# LOC100811840 – ATP synthase 24 kDa subunit, mitochondrial, Glycine max

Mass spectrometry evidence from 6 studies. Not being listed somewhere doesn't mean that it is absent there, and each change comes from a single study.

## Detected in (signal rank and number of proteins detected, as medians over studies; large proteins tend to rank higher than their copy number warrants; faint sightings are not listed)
root [no. 340 of 5500 (1 study)]
radicle [no. 340 of 3100 (1 study)]
leaf [no. 370 of 1400 (2 studies, 340 to 400)]
leaf (Glycine max with Tetranychus urticae) [no. 320 of 840 (1 study)]
alternative protein food [no. 820 of 4300 (1 study)]
seed [no. 1100 of 3500 (1 study)]